**Staphylococcus aureus JE2 tcyA-evolved clone versus ancestor in plain TSB**

An evolved clone of Staphylococcus aureus JE2 (a USA300 MRSA) was compared with its ancestor, both grown in 100% tryptic soy broth. The clone was isolated after 30 days of experimental evolution in Pseudomonas aeruginosa supernatant. Its only genetic change is a single-base deletion in tcyA that introduces an early stop codon. tcyA encodes the substrate-binding protein of the TcyABC L-cystine importer, which may also take up toxic cystine analogues such as selenocystine.

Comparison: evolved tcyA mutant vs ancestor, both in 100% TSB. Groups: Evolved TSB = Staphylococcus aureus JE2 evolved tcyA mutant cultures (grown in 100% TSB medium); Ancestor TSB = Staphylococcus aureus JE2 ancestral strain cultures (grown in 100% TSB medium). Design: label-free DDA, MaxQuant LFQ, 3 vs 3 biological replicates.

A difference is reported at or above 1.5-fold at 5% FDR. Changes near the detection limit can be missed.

Of 1269 proteins compared, none was higher and 1 lower in “Evolved TSB” than in “Ancestor TSB”.

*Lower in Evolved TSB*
amino acid ABC transporter substrate-binding protein (lcl_CP020619.1_prot_ARG46976.1_2593): 79x, 3/3 agree.

The one protein that passes the test for a difference is an amino acid ABC transporter substrate-binding protein, which corresponds to TcyA and drops to near the detection limit in the evolved clone.